## Rattus norvegicus Taf5 (Transcription initiation factor TFIID subunit 5)

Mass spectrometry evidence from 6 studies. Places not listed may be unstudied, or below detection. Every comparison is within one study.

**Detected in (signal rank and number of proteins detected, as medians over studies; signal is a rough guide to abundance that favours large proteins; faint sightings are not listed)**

NR8383 cells	rank 2800 of 6000 (1 study)
INS-1E cells	rank 4300 of 10000 (1 study)
heart primordium	rank 3700 of 7200 (1 study)
primitive heart tube	rank 4400 of 7100 (1 study)
heart	rank 4400 of 6700 (1 study)

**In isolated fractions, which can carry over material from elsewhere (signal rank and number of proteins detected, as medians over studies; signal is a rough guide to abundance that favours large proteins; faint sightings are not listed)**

INS-1E cells, nucleus	rank 1800 of 9300 (1 study)
INS-1E cells, membranes	rank 2700 of 9300 (1 study)

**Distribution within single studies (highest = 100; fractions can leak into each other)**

fractions of INS-1E cells: nucleus 100, membranes 45, whole 23, cytoplasm 5

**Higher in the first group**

3 days of differentiation vs undifferentiated myoblasts, in membrane-enriched fraction of rat L6 myoblast cell line differentiated into myotubes: 1.4-fold (n=3)

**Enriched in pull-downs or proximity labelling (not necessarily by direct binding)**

AKAP2 immunoprecipitation vs control IgG, in anti-AKAP2 immunoprecipitations from primary rat cardiac fibroblasts: quantified only in AKAP2 IP (n=3)

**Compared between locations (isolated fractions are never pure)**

cytoplasm vs total lysate, in Rattus norvegicus INS-1E cells: 6.4-fold lower (n=3)
membrane fraction vs total lysate, in Rattus norvegicus INS-1E cells: 1.6-fold higher (n=3)
nucleus vs total lysate, in Rattus norvegicus INS-1E cells: 4.1-fold higher (n=3)